## CG8728-RA (Alpha-MPP), Drosophila melanogaster

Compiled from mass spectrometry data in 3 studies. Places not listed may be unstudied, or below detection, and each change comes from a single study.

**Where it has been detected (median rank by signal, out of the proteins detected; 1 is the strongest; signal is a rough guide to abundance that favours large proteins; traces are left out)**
* flight muscle: rank 450 of 2200 (1 study)

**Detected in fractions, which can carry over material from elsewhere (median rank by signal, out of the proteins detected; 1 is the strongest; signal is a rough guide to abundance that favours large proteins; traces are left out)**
* L2-4 cells, membranes: rank 830 of 3900 (1 study)

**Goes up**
* fat body of third instar Drosophila melanogaster larvae | POLγ exonuclease-deficient mtDNA mutator vs tamas wild-type control | 1.9-fold (n=4)